Title: Xenopus tropicalis c1qbp (Complement component 1 Q subcomponent-binding protein, mitochondrial) [F7C800]

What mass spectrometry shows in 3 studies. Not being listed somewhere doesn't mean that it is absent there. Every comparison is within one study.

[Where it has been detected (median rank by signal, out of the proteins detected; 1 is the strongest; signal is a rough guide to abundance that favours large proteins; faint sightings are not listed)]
• stratum corneum — rank 180 of 290 (1 study)
• embryo — rank 480 of 1900 (1 study)
• toe tip — rank 920 of 2300 (1 study)
• back skin — rank 890 of 2100 (1 study)
• toe tip with claw — rank 1100 of 2100 (1 study)